## Mus musculus Apbb2 – Amyloid beta precursor protein binding family B member 2 [Q9DBR4]

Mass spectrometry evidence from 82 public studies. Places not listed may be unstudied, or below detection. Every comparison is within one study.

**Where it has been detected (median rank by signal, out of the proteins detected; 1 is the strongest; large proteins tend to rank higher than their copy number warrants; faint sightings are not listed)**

glomeruli [#1600 of 9700 (1 study)]
microglia [#1500 of 6000 (3 studies, 1200 to 6600)]
kidney glomerulus [#1800 of 8800 (1 study)]
bEnd.3 cells [#1800 of 5300 (2 studies, 1700 to 1800)]
KP-1 cells [#1700 of 3600 (1 study)]
podocytes [#2500 of 7400 (1 study)]
E0771 cells [#2300 of 6000 (1 study)]
glomerulus [#2500 of 6300 (3 studies, 2000 to 2700)]
liver sinusoidal endothelial cells [#2600 of 6500 (1 study)]
MEF cells [#2600 of 5100 (1 study)]
calvaria [#2400 of 4600 (1 study)]
muscle stem cells [#3000 of 6900 (1 study)]
KPK cells [#2200 of 3700 (1 study)]
mesangial cells [#2200 of 3500 (1 study)]
embryonic fibroblasts [#3200 of 6800 (12 studies, middle half 2500 to 4300)]
C2C12 myotubes [#2800 of 5400 (2 studies, 1000 to 4600)]
kidney medullary cells [#2500 of 4200 (1 study)]
mIMCD3 cells [#2900 of 5400 (1 study)]
liver endothelial cells [#2600 of 4100 (1 study)]
ML-1 cells [#3400 of 7000 (1 study)]
glomerular endothelial cells [#2600 of 4000 (1 study)]
mini-oocytes [#3300 of 6000 (1 study)]
pericytes [#3100 of 5000 (1 study)]
calvarial osteoblasts [#3100 of 4800 (1 study)]
CD8+ T cells [#3900 of 7700 (1 study)]
small cell lung cancer cells [#3400 of 5700 (1 study)]
gonadal white adipocytes [#4000 of 7600 (1 study)]
lung adenocarcinoma cells [#3500 of 5500 (1 study)]
tenocytes [#3700 of 6200 (1 study)]
pancreatic cancer cells [#4200 of 7100 (1 study)]
brain endothelial cells [#3700 of 5500 (1 study)]
lung fibroblasts [#4300 of 7100 (1 study)]
subcutaneous adipose tissue [#4700 of 8700 (1 study)]
MH22a cells [#4100 of 6300 (1 study)]
hepatoma cells [#4800 of 8600 (1 study)]
lung [#4600 of 7900 (5 studies, 3400 to 5400)]
visceral adipose tissue [#4900 of 8700 (1 study)]
NIH-3T3 cells [#4300 of 6800 (2 studies, 4000 to 4600)]
bone marrow-derived macrophages [#4400 of 7000 (2 studies, 3600 to 5200)]
forebrain [#4600 of 7600 (1 study)]
brown adipose tissue [#5000 of 7900 (1 study)]
kidney [#5100 of 7900 (3 studies, 3900 to 5400)]
IMG microglial cells [#4900 of 7300 (1 study)]
MIN6 cells [#5300 of 8300 (1 study)]
cultured microglia [#4900 of 7000 (1 study)]
hippocampus [#5000 of 7500 (2 studies, 4300 to 5800)]
brain [#5400 of 8300 (2 studies, 4000 to 6800)]
liver [#5800 of 9600 (2 studies, 5800 to 5900)]
striatum [#5300 of 7800 (3 studies, 3900 to 5800)]
BV-2 cells [#5600 of 8100 (1 study)]

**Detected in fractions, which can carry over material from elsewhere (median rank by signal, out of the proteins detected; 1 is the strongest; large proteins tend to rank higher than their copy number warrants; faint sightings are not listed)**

dermal microvascular endothelial cells, extracellular vesicles [#240 of 3300 (1 study)]

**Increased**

Compound 27 Elovl1 inhibitor (5 days) vs vehicle — cytoplasmic fraction of bone marrow cells from INR leukemic mice co-cultured with bone marrow endothelial cells — 2.2-fold (n=3)
Compound 27 Elovl1 inhibitor (7 days) vs vehicle — membrane fraction of bone marrow cells from INR leukemic mice co-cultured with bone marrow endothelial cells — 1.8-fold (n=3)
GCN2iB vs DMSO, in normal arginine medium — mouse MBEC4 brain microvascular endothelial cells — 1.6-fold (n=3)
osmotic stress (sucrose 450 mosm/L, 24 h) vs control medium, both mock transfected — mouse embryonic fibroblast (MEF) cells — 1.7-fold (n=5)
osmotic stress (sucrose 450 mosm/L, 24 h) vs control medium, both Bpgm knockdown — mouse embryonic fibroblast (MEF) cells — 2.2-fold (n=5)
4F mini-oocytes (day 21) vs in vivo fully grown oocytes — oocyte-like cells (mini-oocytes) induced in culture from mouse embryonic stem cells vs fully grown oocytes collected from ovaries of mice — 3.6-fold (n=3)
8F mini-oocytes (day 21) vs in vivo fully grown oocytes — oocyte-like cells (mini-oocytes) induced in culture from mouse embryonic stem cells vs fully grown oocytes collected from ovaries of mice — 2.2-fold (n=3)
Psmb7 knockout vs ROSA control knockout, both stimulated with LPS — RAW264.7-Dox-Cas9 mouse macrophage cells with Cas9 induced by doxycycline — 1.7-fold (n=3)

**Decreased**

LPS (10 ng/ml, 24 h) vs untreated — bone marrow-derived macrophages differentiated in vitro with M-CSF from C57BL/6J mice — 2.9-fold (n=4)
24 h of epiblast-like cell induction vs untreated — mouse embryonic stem cells (E14TG2a) differentiated towards epiblast-like cells — 1.9-fold (n=4)
Slc33a1 knockout with empty vector vs Slc33a1 cDNA add-back — Slc33a1 knockout KPK mouse lung cancer cells — 1.5-fold (n=3)
tirapazamine-resistant subline (kept in 5 µM tirapazamine) vs parental line — mouse MH22a hepatoma cells — 1.3-fold (n=3)
LPS vs untreated, in ROSA control knockout cells — RAW264.7-Dox-Cas9 mouse macrophage cells with Cas9 induced by doxycycline — 2-fold (n=3)
Pkp2 conditional knockout vs control — right ventricle of mice — 1.3-fold (n=5)

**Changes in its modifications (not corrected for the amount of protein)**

S123 phosphorylation (Q9DBR4): BCNU and auranofin (2 h) vs untreated, both without insulin — 3T3-L1 adipocytes differentiated in culture from fibroblasts — 2.9-fold higher (n=4)
S123 phosphorylation (Q9DBR4): BCNU and auranofin (2 h) vs untreated, both stimulated with insulin — 3T3-L1 adipocytes differentiated in culture from fibroblasts — 2.4-fold higher (n=4)
S123 phosphorylation (Q9DBR4): insulin (100 nM, 10 min) vs no insulin, in control cells — mouse 3T3-L1 adipocytes differentiated in culture — 1.9-fold higher (n=6)
S123 phosphorylation (Q9DBR4): dexamethasone vs untreated, both insulin-stimulated — mouse 3T3-L1 adipocytes differentiated in culture — 2.3-fold higher (n=4)
S123 phosphorylation (Q9DBR4): HBSS starvation (1 h) vs fed DMEM, in ULK1-re-expressing cells — ULK1/ULK2 double knockout mouse embryonic fibroblasts — 4.4-fold lower (n=5)
S160 phosphorylation (Q9DBR4): insulin (100 nM, 10 min) vs no insulin, in dexamethasone-treated cells — mouse 3T3-L1 adipocytes differentiated in culture — quantified only in dex insulin (n=4)
S160 phosphorylation (Q9DBR4): Fgfr2 lacking exon 18 overexpression vs GFP — mouse NMuMG mammary epithelial cells stably expressing the indicated construct — quantified only in Fgfr2-dE18 (n=4)
S216 phosphorylation (Q9DBR4): dexamethasone vs untreated, both insulin-stimulated — mouse 3T3-L1 adipocytes differentiated in culture — 3-fold higher (n=4)
S216 phosphorylation (Q9DBR4): dexamethasone vs untreated, both unstimulated — mouse 3T3-L1 adipocytes differentiated in culture — 2-fold higher (n=4)
S227 phosphorylation (Q9DBR4): antimycin A vs untreated, both insulin-stimulated — mouse 3T3-L1 adipocytes differentiated in culture — 2.3-fold lower (n=4)
S228 phosphorylation (Q9DBR4): dexamethasone vs untreated, both insulin-stimulated — mouse 3T3-L1 adipocytes differentiated in culture — 4.1-fold higher (n=4)
S330 phosphorylation (Q9DBR4): BCNU and auranofin (2 h) vs untreated, both stimulated with insulin — 3T3-L1 adipocytes differentiated in culture from fibroblasts — 2.1-fold higher (n=4)
S330 phosphorylation (Q9DBR4): insulin stimulation vs no insulin, both untreated — 3T3-L1 adipocytes differentiated in culture from fibroblasts — 2.9-fold lower (n=4)
S330 phosphorylation (Q9DBR4): insulin (100 nM, 10 min) vs no insulin, in control cells — mouse 3T3-L1 adipocytes differentiated in culture — 1.5-fold lower (n=6)
S330 phosphorylation (Q9DBR4): insulin (100 nM, 10 min) vs no insulin, in dexamethasone-treated cells — mouse 3T3-L1 adipocytes differentiated in culture — 1.8-fold lower (n=4)
S330 phosphorylation (Q9DBR4): insulin (100 nM, 10 min) vs no insulin, in TNF-treated cells — mouse 3T3-L1 adipocytes differentiated in culture — 2.3-fold lower (n=4)
S330 phosphorylation (Q9DBR4): insulin (100 nM, 10 min) vs no insulin, in MPQ-treated cells — mouse 3T3-L1 adipocytes differentiated in culture — 1.9-fold lower (n=4); this study has 2 more such comparisons
S330 phosphorylation (Q9DBR4): Fgfr2 lacking exon 18 overexpression vs GFP — mouse NMuMG mammary epithelial cells stably expressing the indicated construct — 2.5-fold higher (n=4)
S330 phosphorylation (Q9DBR4): Fgfr2 lacking exon 18 vs full-length Fgfr2 — mouse NMuMG mammary epithelial cells stably expressing the indicated construct — 2-fold higher (n=4)
S330 phosphorylation (Q9DBR4): Fgfr2 lacking exon 18 fused to Bicc1 vs full-length Fgfr2 fused to Bicc1 — mouse NMuMG mammary epithelial cells stably expressing the indicated construct — 2-fold higher (n=3)
S334 phosphorylation (Q9DBR4): p38a deletion (4-hydroxytamoxifen) vs ethanol vehicle — mouse mammary tumour cells with a conditional p38a (Mapk14) allele, SILAC-labelled cultures, phosphopeptide-enriched — 2-fold lower (n=7)
S334 phosphorylation (Q9DBR4): day 3 vs day 1 after plating, wild-type Erk1 — mouse NIH3T3 cell clones stably expressing human Erk1 — 1.7-fold higher (n=3)
S336 phosphorylation (Q9DBR4): dexamethasone vs untreated, both unstimulated — mouse 3T3-L1 adipocytes differentiated in culture — 1.9-fold higher (n=4)
S341 phosphorylation (Q9DBR4): insulin stimulation vs no insulin, both untreated — 3T3-L1 adipocytes differentiated in culture from fibroblasts — 2.6-fold higher (n=4)
S341 phosphorylation (Q9DBR4): insulin (100 nM, 10 min) vs no insulin, in dexamethasone-treated cells — mouse 3T3-L1 adipocytes differentiated in culture — quantified only in dex insulin (n=4)
S380 phosphorylation (Q9DBR4): day 3 vs day 1 after plating, Erk1 R84H — mouse NIH3T3 cell clones stably expressing human Erk1 — 2.3-fold higher (n=3)
S409 phosphorylation (Q9DBR4): 32 °C vs 37 °C, both in 350 mOsm/l medium — quiescent primary lung fibroblasts from mice, grown to confluence in culture — 1.8-fold lower (n=2)
S409 phosphorylation (Q9DBR4): Fgfr2 lacking exon 18 vs full-length Fgfr2 — mouse NMuMG mammary epithelial cells stably expressing the indicated construct — 1.8-fold higher (n=4)
S412 phosphorylation (Q9DBR4): 32 °C vs 37 °C, both in 350 mOsm/l medium — quiescent primary lung fibroblasts from mice, grown to confluence in culture — 1.4-fold higher (n=2)
T339 phosphorylation (Q9DBR4): insulin (100 nM, 10 min) vs no insulin, in control cells — mouse 3T3-L1 adipocytes differentiated in culture — 3-fold higher (n=6)
T339 phosphorylation (Q9DBR4): chronic insulin vs untreated, both insulin-stimulated — mouse 3T3-L1 adipocytes differentiated in culture — 2.8-fold lower (n=4)
T339 phosphorylation (Q9DBR4): antimycin A vs untreated, both insulin-stimulated — mouse 3T3-L1 adipocytes differentiated in culture — 2.7-fold lower (n=4)
T34 phosphorylation (Q9DBR4): insulin stimulation vs no insulin, both untreated — 3T3-L1 adipocytes differentiated in culture from fibroblasts — 2.1-fold lower (n=4)
T34 phosphorylation (Q9DBR4): etoposide (0.5 µM, 4 h) vs untreated — mouse embryonic stem cells grown in SILAC medium — 2.3-fold lower (n=2)
T34 phosphorylation (Q9DBR4): Fgfr2 lacking exon 18 overexpression vs GFP — mouse NMuMG mammary epithelial cells stably expressing the indicated construct — 2.4-fold higher (n=4)
T34 phosphorylation (Q9DBR4): Fgfr2 lacking exon 18 vs full-length Fgfr2 — mouse NMuMG mammary epithelial cells stably expressing the indicated construct — 1.5-fold higher (n=4)
Y164 phosphotyrosine (Q9DBR4): Fgfr2 lacking exon 18 vs full-length Fgfr2 — mouse NMuMG mammary epithelial cells stably expressing the indicated construct — 2.6-fold higher (n=3)
Y165 phosphotyrosine (Q9DBR4): Fgfr2 lacking exon 18 vs full-length Fgfr2 — mouse NMuMG mammary epithelial cells stably expressing the indicated construct — 2.5-fold higher (n=3)
Y306 phosphotyrosine (Q9DBR4): Fgfr2 lacking exon 18 vs full-length Fgfr2 — mouse NMuMG mammary epithelial cells stably expressing the indicated construct — 3.9-fold higher (n=3)
Y307 phosphotyrosine (Q9DBR4): Fgfr2 lacking exon 18 vs full-length Fgfr2 — mouse NMuMG mammary epithelial cells stably expressing the indicated construct — 2.7-fold higher (n=3)